**Mus musculus Car12 (Carbonic anhydrase 12)**

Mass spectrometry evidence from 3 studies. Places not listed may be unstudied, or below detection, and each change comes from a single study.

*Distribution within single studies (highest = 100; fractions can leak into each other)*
kidney 100, liver 19, brain 17

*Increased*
wild-type Citrobacter rodentium infection vs uninfected, in intestinal epithelial cells isolated from the colon of mice: 1.4-fold (n=2)

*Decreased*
CMTR1 conditional knockout (Emx1-Cre) vs wild type, in hippocampus of 10-week-old male mice: 1.3-fold (n=4)

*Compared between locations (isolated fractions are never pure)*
kidney vs brain, in Mus musculus: 6-fold higher (n=2)